Aldo-keto reductase family 1 member C13 (Akr1c13) in Mus musculus

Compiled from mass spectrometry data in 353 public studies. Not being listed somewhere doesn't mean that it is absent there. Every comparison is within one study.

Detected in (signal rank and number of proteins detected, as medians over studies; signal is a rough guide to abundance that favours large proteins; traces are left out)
proximal colon [no. 140 of 5900 (1 study)]
distal colon [no. 150 of 6000 (1 study)]
cecum [no. 140 of 4200 (1 study)]
reprogrammed hepatocytes [no. 220 of 3800 (1 study)]
γδT17 cells [no. 300 of 6100 (1 study)]
intestine [no. 360 of 6000 (4 studies, 130 to 630)]
large intestine [no. 400 of 7300 (1 study)]
ileum [no. 370 of 6100 (1 study)]
intestinal organoids [no. 320 of 4600 (3 studies, 230 to 330)]
liver [no. 330 of 4300 (97 studies, middle half 260 to 500)]
jejunum [no. 340 of 4500 (4 studies, 210 to 390)]
small intestine [no. 370 of 5200 (3 studies, 150 to 500)]
intestinal epithelial cells [no. 450 of 7300 (1 study)]
hepatocytes [no. 350 of 3900 (5 studies, 180 to 2600)]
intestinal crypts [no. 360 of 4100 (1 study)]
pancreatic cancer organoids [no. 410 of 5100 (1 study)]
mast cells [no. 470 of 6600 (1 study)]
Hepa 1-6 cells [no. 460 of 6100 (2 studies, 340 to 590)]
pancreatic islets [no. 460 of 5500 (7 studies, 330 to 2300)]
colon crypt stem cells [no. 270 of 1600 (1 study)]
colon [no. 400 of 3300 (12 studies, middle half 310 to 460)]
colonic mucus [no. 280 of 1500 (1 study)]
AML12 cells [no. 480 of 4100 (3 studies, 420 to 810)]
pancreatic epithelial cells [no. 560 of 5400 (1 study)]
colon absorptive progenitor cells [no. 310 of 1600 (1 study)]
colon epithelial cells [no. 530 of 4700 (5 studies, 420 to 1500)]
stomach [no. 740 of 7700 (3 studies, 480 to 860)]
pancreatic beta cells [no. 440 of 2700 (2 studies)]
pancreatic cancer cells [no. 720 of 7100 (1 study)]
primary hepatocytes [no. 680 of 4900 (2 studies, 260 to 1100)]
colon enterocytes [no. 410 of 1500 (1 study)]
small intestine epithelium [no. 730 of 4200 (2 studies, 530 to 930)]
iKras PDAC cells [no. 810 of 5100 (1 study)]
colon secretory progenitor cells [no. 390 of 1100 (1 study)]
lung adenocarcinoma cells [no. 870 of 5500 (1 study)]
visceral adipose tissue [no. 940 of 6300 (2 studies, 360 to 1500)]
Paneth cells [no. 800 of 4600 (1 study)]
peritoneal macrophages [no. 990 of 6800 (1 study)]
small cell lung cancer cells [no. 910 of 5700 (1 study)]
Th2 cells [no. 1000 of 7200 (2 studies, 310 to 1800)]
tear fluid [no. 440 of 1300 (2 studies, 180 to 710)]
colon (Mus musculus with Citrobacter rodentium) [no. 840 of 4700 (1 study)]
Paneth cells (Mus musculus with Salmonella enterica) [no. 830 of 4600 (1 study)]
thoracic aorta [no. 1100 of 7900 (1 study)]
pancreas [no. 1100 of 7000 (3 studies, 940 to 1100)]
colon tuft cells [no. 390 of 830 (1 study)]
immortalized bone marrow-derived macrophages [no. 910 of 4400 (5 studies, 630 to 3100)]
hematopoietic stem cells [no. 1000 of 4900 (2 studies, 750 to 1300)]
MIN6 cells [no. 1200 of 5600 (2 studies, 340 to 2000)]
gastric epithelial cells [no. 1000 of 4400 (1 study)]
gonadal adipose tissue [no. 1300 of 6400 (1 study)]
colon epithelium (Mus musculus with Citrobacter rodentium) [no. 1300 of 6300 (1 study)]
liver sinusoidal endothelial cells [no. 1400 of 6500 (1 study)]
gonadal white adipocytes [no. 1500 of 7600 (1 study)]
bone marrow-derived macrophages (Mus musculus with Mycobacterium avium) [no. 800 of 2100 (1 study)]
bone marrow inflammatory monocytes [no. 1500 of 6700 (1 study)]
epididymal white adipose tissue [no. 1300 of 4800 (5 studies, 620 to 2500)]
T-cell blasts [no. 1200 of 4100 (1 study)]
sperm [no. 1200 of 4200 (3 studies, 730 to 1300)]
subcutaneous adipose tissue [no. 1600 of 6200 (2 studies, 960 to 2200)]
preMegE bone marrow progenitors [no. 1300 of 4200 (1 study)]
peritoneal mast cells [no. 1400 of 4700 (1 study)]
osteoclasts [no. 1200 of 3400 (1 study)]
lymph node T cells [no. 1700 of 7000 (1 study)]
spleen T cells [no. 1200 of 3300 (1 study)]
NCU10K cells [no. 1300 of 3600 (1 study)]
alveolar macrophages [no. 1400 of 4000 (1 study)]
preosteoclasts [no. 1600 of 5600 (1 study)]
spleen [no. 2000 of 7800 (8 studies, middle half 1600 to 2200)]
natural killer cells [no. 1600 of 4600 (2 studies, 1200 to 2000)]
testis [no. 1800 of 5500 (6 studies, 590 to 1900)]
RIL-175 cells [no. 1000 of 1900 (1 study)]
Neuro-2a cells [no. 2000 of 6900 (3 studies, 1300 to 4100)]
CD4+ T cells [no. 2000 of 7100 (7 studies, 1100 to 3000)]
macrophages [no. 1800 of 5500 (2 studies)]
sublingual gland [no. 1500 of 3900 (1 study)]
kidney [no. 1800 of 5200 (19 studies, middle half 1400 to 2100)]
hepatoma cells [no. 2300 of 8600 (1 study)]
splenic red pulp macrophages [no. 2000 of 6400 (1 study)]
immortalized macrophages [no. 1100 of 1900 (1 study)]
podocytes [no. 2200 of 7400 (1 study)]
bone marrow-derived macrophages [no. 1800 of 5100 (11 studies, middle half 1300 to 1900)]
blood basophils [no. 1600 of 3700 (1 study)]
submandibular gland [no. 1600 of 3900 (1 study)]
astrocytes [no. 2200 of 6800 (2 studies, 180 to 4200)]
LSK hematopoietic stem and progenitor cells [no. 1000 of 1500 (1 study)]
urine [no. 1200 of 2000 (1 study)]
subcutaneous white adipose tissue [no. 2100 of 6100 (3 studies, 1900 to 2300)]
muscle stem cells [no. 2300 of 6900 (1 study)]
preCFU-E bone marrow progenitors [no. 1800 of 4400 (1 study)]
brown adipose tissue [no. 2300 of 6600 (2 studies, 1300 to 3300)]
IMG microglial cells [no. 2500 of 7700 (2 studies, 2300 to 2700)]
reticulocytes [no. 1200 of 1900 (1 study)]
T cells [no. 2300 of 6800 (2 studies, 1500 to 3200)]
CD8+ T cells [no. 2400 of 6800 (10 studies, middle half 1700 to 3200)]
Ba/F3 cells [no. 1900 of 4300 (2 studies, 530 to 3300)]
bone marrow [no. 2600 of 7600 (2 studies, 1900 to 3200)]
B16 cells [no. 2200 of 5600 (1 study)]
Pfa1 cells [no. 1900 of 4100 (1 study)]
cerebrospinal fluid [no. 1600 of 2800 (1 study)]
peritoneal exudate cells [no. 2100 of 4700 (1 study)]
B16-F10 cells [no. 2600 of 7400 (1 study)]
prostate [no. 1700 of 3100 (2 studies, 1600 to 1800)]
activated splenocytes [no. 2200 of 5000 (1 study)]
thymus [no. 2900 of 7900 (2 studies)]
C2C12 cells [no. 2600 of 6100 (2 studies, 580 to 4600)]
kidney tubules [no. 2600 of 6100 (2 studies, 2400 to 2800)]
lung neutrophils [no. 2200 of 4200 (1 study)]
cultured microglia [no. 2900 of 7000 (1 study)]
cytotoxic T cells [no. 2800 of 6600 (5 studies, 1800 to 3100)]
bone marrow-derived dendritic cells [no. 2000 of 3200 (1 study)]
heart [no. 2800 of 5600 (2 studies, 2200 to 3400)]
naive CD8+ T cells [no. 2600 of 4700 (2 studies, 2400 to 2800)]
naive CD4+ T cells [no. 2300 of 3800 (2 studies, 2100 to 2500)]
cancer-associated fibroblasts [no. 2800 of 5500 (1 study)]
KPK cells [no. 2300 of 3700 (1 study)]
NIH-3T3 cells [no. 2900 of 5700 (3 studies, 860 to 3300)]
lung [no. 3200 of 6600 (11 studies, middle half 3000 to 3500)]
mammary xenograft tumor (Homo sapiens with Mus musculus) [no. 3600 of 8100 (1 study)]
AML cells [no. 3000 of 5600 (1 study)]
femur [no. 3200 of 6200 (1 study)]
kidney medullary cells [no. 2600 of 4200 (1 study)]
pelvis [no. 3200 of 6100 (1 study)]
ovary [no. 3500 of 6900 (2 studies, 3300 to 3600)]
forearm bone [no. 3300 of 6400 (1 study)]
induced regulatory T cells [no. 2600 of 3800 (1 study)]
fetal liver HSPCs [no. 2600 of 3800 (1 study)]
spinal cord macrophages [no. 4000 of 8400 (1 study)]
MH22a cells [no. 3800 of 6300 (1 study)]
spinal cord neural stem cells [no. 3500 of 5400 (1 study)]
lung tumor [no. 3600 of 5500 (1 study)]
kidney glomerulus [no. 4700 of 8800 (1 study)]
adipose tissue [no. 4000 of 6500 (1 study)]
blood progenitor cells [no. 4600 of 8300 (1 study)]
neuroblastoma tumor [no. 4600 of 8200 (2 studies, 3400 to 5800)]
hematopoietic progenitor cells [no. 4200 of 6600 (1 study)]
cortical neurons [no. 4300 of 6900 (1 study)]
blood myeloid cells [no. 4100 of 6000 (1 study)]
embryonic fibroblasts [no. 4500 of 6900 (5 studies, 1700 to 5800)]
spinal cord stem cell cultures [no. 4900 of 7700 (1 study)]
hippocampus [no. 4700 of 6800 (1 study)]
microglia [no. 5600 of 8500 (2 studies, 4500 to 6700)]
glomeruli [no. 6500 of 9700 (1 study)]

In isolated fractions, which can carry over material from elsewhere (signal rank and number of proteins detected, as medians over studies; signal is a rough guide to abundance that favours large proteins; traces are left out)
liver, post-nuclear supernatant [no. 110 of 3800 (1 study)]
liver, cytoplasm [no. 290 of 6600 (1 study)]
liver, nuclear extract [no. 320 of 6500 (1 study)]
liver, membranes [no. 270 of 3500 (1 study)]
hepatocytes, culture medium [no. 190 of 1400 (1 study)]
MIN6 cells, culture medium [no. 180 of 1100 (1 study)]
small intestine, extracellular vesicles [no. 180 of 900 (1 study)]
MIN6 cells, extracellular vesicles [no. 210 of 1100 (1 study)]
liver, extracellular vesicles [no. 290 of 1400 (1 study)]
reprogrammed hepatocytes, culture medium [no. 450 of 1700 (1 study)]
primary hepatocytes, culture medium [no. 610 of 2900 (1 study)]
pancreatic cancer cells, culture medium [no. 680 of 2800 (1 study)]
iKras PDAC cells, OOPS organic phase [no. 710 of 2800 (1 study)]
gonadal white adipocytes, culture medium [no. 1300 of 6900 (1 study)]
T-cell blasts, T-cell immunological synaptosomes [no. 970 of 3300 (1 study)]
bone marrow, cytoplasm [no. 1800 of 7300 (1 study)]

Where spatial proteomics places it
cytoplasm [liver]

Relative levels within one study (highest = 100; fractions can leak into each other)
cultured microglia 100, microglia 11, BV-2 cells 2
liver 100, kidney 12, brain 11
liver 100, large intestine 85, small intestine 64, stomach 46, down to heart 5

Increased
trametinib plus nintedanib (3 days) vs untreated — secreted proteins in concentrated culture supernatant of mouse 9091 pancreatic cancer cells — 3.7-fold (n=3)
TLR9 ligand added vs none, in wild-type B cells stimulated with anti-IgM and anti-CD40 — splenic CD23+ B cells from mice, purified and stimulated in vitro — 4-fold (n=4)
TLR9 ligand added vs none, in Rock1 knockout B cells stimulated with anti-IgM and anti-CD40 — splenic CD23+ B cells from mice, purified and stimulated in vitro — 4.5-fold (n=4)
T-cadherin siRNA vs control siRNA — C2C12 mouse myotubes — 1.6-fold (n=4)
Tmed10 knockout vs non-targeting control sgRNA — anti-CD3-activated CD8 T cells from spleens of OT-I/Cas9 mice, expanded in culture — 1.6-fold (n=6)
adenine-induced chronic kidney disease vs control diet, both vehicle-treated — tibial cortical bone of adult male C57BL/6JCrl mice with bone marrow removed — 1.9-fold (n=5)
medium from Atg7 knockout adipocytes vs medium from wild type adipocytes, both on high-fat diet — medium conditioned for 24 h by gonadal white adipose tissue adipocytes from high-fat-diet-fed mice — 1.8-fold (n=4)
differentiated enterocyte-like state (Wnt inhibition with IWP-2) vs crypt-like state (Wnt stimulation with CHIR99021) — mini-gut organoids grown from mouse Lgr5+ intestinal stem cells in Matrigel — 4.1-fold (n=3)
differentiated (Wnt inhibition, IWP-2) vs crypt-like (Wnt stimulation, CHIR99021) — mini-gut organoids grown in Matrigel from mouse Lgr5+ intestinal stem cells — 4.1-fold (n=3)
4-OHT-induced Cdk8 deletion (Cdk8/19 knockout) vs ethanol vehicle — small intestinal organoids from VillinCreER T2 Cdk8 flox/flox Cdk19 knockout mice — 1.6-fold (n=3)
4 weeks vs 1 week of age — kidney of C57BL/6J mice — 1.9-fold (n=10)
Slc33a1 knockout with empty vector vs Slc33a1 cDNA add-back — Slc33a1 knockout KPK mouse lung cancer cells — 1.8-fold (n=3)
old (20 months) vs young (3 months) — left atrium of male C57BL/6J mice — 2-fold (n=5)
old (20 months) vs young (3 months) — left ventricle of male C57BL/6J mice — 1.9-fold (n=5)
NPLC0393 vs no NPLC0393, both with CCl4 — liver of male C57BL/6 mice — 1.5-fold (n=3)
4 weeks vs 1 week of age — liver of C57BL/6J mice — 2-fold (n=10)
IL-4 vs untreated — cultured primary mouse mast cells — 1.6-fold (n=4)
IgE and IL-33 vs untreated — cultured primary mouse mast cells — 1.7-fold (n=4)
IL-4 and IL-33 vs untreated — cultured primary mouse mast cells — 2.4-fold (n=4)
IgE, IL-4 and IL-33 vs untreated — cultured primary mouse mast cells — 2.5-fold (n=4)
Cln3Δex7/8 homozygous vs control, at 12 months of age — acutely isolated (CD11b MACS) microglia from mice — 1.7-fold (n=4)
old (20 months) vs young (3 months) — right atrium of male C57BL/6J mice — 1.7-fold (n=5)
4 weeks vs 1 week of age — spleen of C57BL/6J mice — 1.7-fold (n=10)
HDAC1 knockout vs wild type, under classical Th2 polarisation — in vitro polarised CD4+ T cells from spleen and lymph nodes of mice — 2.1-fold (n=4)
HDAC1 knockout vs wild type, under pathogenic Th2 polarisation — in vitro polarised CD4+ T cells from spleen and lymph nodes of mice — 1.9-fold (n=3)
old (20 months) vs young (3 months) — ventricular septum of male C57BL/6J mice — 1.8-fold (n=5)

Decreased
Cmtr1 conditional knockout vs control — naive CD4 T cells from mouse lymph nodes, FACS sorted and activated for 20 h on plate-bound anti-CD3 and anti-CD28 — 1.4-fold (n=4)
chronic inflammation vs control, in CD11b-low precursors — Ly6C-high CD11b-low monocytes (homeostatic osteoclast precursors) sorted from bone marrow of mice — 1.6-fold (n=4)
Emc3 knockout vs floxed control — brown adipose tissue of mice — 3.6-fold (n=3)
Acly shRNA knockdown vs control — mouse C3H10T1/2 cells — 3-fold (n=3)
CD3/CD28 stimulation for 48 h vs not stimulated, Foxk1 knockout — CD8+ T cells from wild-type mice — 2.9-fold (n=4)
wild-type C. rodentium-attached cells (6 dpi) vs uninfected — EpCAM+ colonic epithelial cells sorted from distal colon of C57BL/6 mice — 3.8-fold (n=3)
CRM12 C. rodentium-attached cells (6 dpi) vs uninfected — EpCAM+ colonic epithelial cells sorted from distal colon of C57BL/6 mice — 3.6-fold (n=3)
C. rodentium-attached vs non-attached cells, wild-type infection at 6 dpi — EpCAM+ colonic epithelial cells sorted from distal colon of C57BL/6 mice — 1.6-fold (n=3)
C. rodentium-attached vs non-attached cells, CRM12 infection at 6 dpi — EpCAM+ colonic epithelial cells sorted from distal colon of C57BL/6 mice — 1.7-fold (n=3)
Usp30 knockout vs wild type, IL-2 maintained — in vitro activated cytotoxic T lymphocytes from mouse, maintained in IL-2 — 1.5-fold (n=4)
Usp30 knockout vs wild type, both restimulated with anti-CD3 for 4.5 h — in vitro activated cytotoxic T lymphocytes from mouse, maintained in IL-2 — 1.7-fold (n=4)
Usp30 knockout vs wild type, both restimulated with anti-CD3 for 4.5 h plus cycloheximide — in vitro activated cytotoxic T lymphocytes from mouse, maintained in IL-2 — 1.7-fold (n=4)
CYLD-deficient vs wild-type, day 4 of reprogramming — mouse embryonic fibroblasts and early iPSC colonies during reprogramming with Yamanaka factors — 2-fold (n=3)
wild-type Citrobacter rodentium infection vs uninfected — intestinal epithelial cells isolated from the colon of mice — 1.7-fold (n=2)
DEN-induced tumor vs saline-treated liver — mitochondria isolated from liver of adult C3H/HeJ mice — 1.7-fold (n=8)
Apc/Smad4 intestinal cancer cachexia vs wild-type littermates, females — liver of C57BL/6N-background mice — 1.3-fold (n=2)
Apc/Smad4 intestinal cancer cachexia vs wild-type littermates, males — liver of C57BL/6N-background mice — 1.5-fold (n=2)
SEKI melanoma xenograft cachexia vs tumour-free controls, females — liver of BALB/c nude mice — 1.4-fold (n=2)
SEKI melanoma xenograft cachexia vs tumour-free controls, males — liver of BALB/c nude mice — 1.4-fold (n=2)
CDAHFD vs regular chow — liver of mice — 1.7-fold (n=6)
CCl4 vs olive oil control — liver of male C57BL/6 mice — 1.5-fold (n=3)
MYC-driven hepatocellular carcinoma (MYC on) vs normal liver (MYC off) — liver of LAP-tTA/tetO-MYC mice — 3.5-fold (n=9)
advanced NASH (fibrotic) vs normal — liver of mice — 1.5-fold (n=8)
high-fat diet vs regular chow diet, 3 months — liver of Ldlr-deficient mice — 1.5-fold (n=6)
liver-specific Lonp1 knockout vs wild type — liver of mice — 2.8-fold (n=3)
Ndufs4 knockout vs non-targeting control — allograft tumors of mouse melanoma cells grown in C57BL/6 mice — 2.4-fold (n=4)
24 h activation with anti-CD3/CD28 vs resting, young mice — naive CD4+ T cells purified from spleens of mice — 2.3-fold (n=3)
cycloheximide vs control — mouse NIH/3T3 fibroblasts — 2.1-fold (n=4)
IFN-γ and LPS (24 h) vs untreated — mouse RAW264.7 macrophage cell line — 2.3-fold (n=3, technical repeats)

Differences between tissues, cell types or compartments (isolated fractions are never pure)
cTECs vs mTECs — Mus musculus — 1.8-fold lower (n=3)
kidney vs liver, ZT4 — Mus musculus nuclear extract — 18-fold lower (n=3)
kidney vs liver, ZT7 — Mus musculus nuclear extract — 15-fold lower (n=3)
kidney vs liver, ZT10 — Mus musculus nuclear extract — 9.5-fold lower (n=3)
liver vs kidney — Mus musculus — 2-fold higher (n=4)
liver vs brain — Mus musculus — 9.3-fold higher (n=2)
lung vs liver — Mus musculus membranes — quantified only in Liver untreated (n=3)
lung vs liver, ZT7 — Mus musculus nuclear extract — 21-fold lower (n=3)
lung vs liver, ZT10 — Mus musculus nuclear extract — 48-fold lower (n=3)
preCFU-E vs preMegE, both wild type — Mus musculus — 1.9-fold lower (n=3)
TIS vs parental cell lysate — Mus musculus T-cell blasts — 1.8-fold higher (n=3)
CD8+ vs CD4+ T-cell blast lysate — Mus musculus T-cell blasts — 3.7-fold lower (n=3)

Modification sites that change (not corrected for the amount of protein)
Y53 phosphotyrosine (Q8VC28): Fgfr2 lacking exon 18 vs full-length Fgfr2 — mouse NMuMG mammary epithelial cells stably expressing the indicated construct — 6.5-fold higher (n=3)